== LPU83_2838 – Secreted protein in Rhizobium favelukesii ==

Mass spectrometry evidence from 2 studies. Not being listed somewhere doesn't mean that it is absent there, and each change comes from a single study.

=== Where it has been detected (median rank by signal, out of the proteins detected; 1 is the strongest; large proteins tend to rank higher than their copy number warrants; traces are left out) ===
• cultured cells: no. 530 of 3300 (1 study)

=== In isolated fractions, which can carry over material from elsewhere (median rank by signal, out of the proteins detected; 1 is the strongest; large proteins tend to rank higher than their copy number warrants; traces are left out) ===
• cultured cells, culture medium: no. 220 of 1000 (1 study)
• cultured cells, membranes: no. 790 of 2800 (1 study)